At4g15770 – At4g15770 in Arabidopsis thaliana [AT4G15770]

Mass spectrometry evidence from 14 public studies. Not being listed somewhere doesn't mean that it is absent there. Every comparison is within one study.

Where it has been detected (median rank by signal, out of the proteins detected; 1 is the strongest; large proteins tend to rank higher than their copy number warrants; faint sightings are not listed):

- mature pollen [no. 1700 of 3700 (1 study)]
- cell suspension culture [no. 2400 of 4800 (1 study)]
- cultured cells [no. 2400 of 4700 (2 studies, 1600 to 3200)]
- seedling [no. 3200 of 5400 (3 studies, 2600 to 3700)]
- root [no. 4400 of 6600 (3 studies, 2900 to 4900)]

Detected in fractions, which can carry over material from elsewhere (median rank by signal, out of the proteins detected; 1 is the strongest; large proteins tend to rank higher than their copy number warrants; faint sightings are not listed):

- inflorescence, nuclei-enriched extract [no. 950 of 3200 (1 study)]
- cell suspension culture, soluble fraction [no. 1400 of 6000 (1 study)]

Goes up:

- Arabidopsis thaliana suspension cell cultures; phosphate vs phosphate-starved: 3.9-fold (n=4)
- Arabidopsis thaliana suspension cell cultures; phosphite vs phosphate-starved: 1.7-fold (n=4)

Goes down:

- Arabidopsis thaliana cell suspension cultures; light-grown vs dark-grown: 1.5-fold (n=4)
- Arabidopsis thaliana Col-0 plants; nitrogen starvation vs control with nitrogen: 12-fold (n=4)
- Arabidopsis thaliana plants; nitrogen starvation vs control with nitrogen, in atg7 knockout: 25-fold (n=4)
- Arabidopsis thaliana plants; nitrogen starvation vs control with nitrogen, in atg8 nine-gene mutant: 3.3-fold (n=4)